== Macaca fascicularis CTNNA2 – Catenin alpha 2 ==

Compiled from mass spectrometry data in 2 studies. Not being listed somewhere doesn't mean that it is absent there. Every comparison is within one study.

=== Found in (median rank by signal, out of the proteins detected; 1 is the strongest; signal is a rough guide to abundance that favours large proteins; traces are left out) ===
- cerebral cortex; rank 320 of 5300 (1 study)
- spinal cord; rank 950 of 5200 (1 study)

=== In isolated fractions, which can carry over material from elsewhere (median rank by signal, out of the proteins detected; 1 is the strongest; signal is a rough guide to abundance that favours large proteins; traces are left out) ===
- cerebral cortex, synaptosomes; rank 1200 of 7900 (1 study)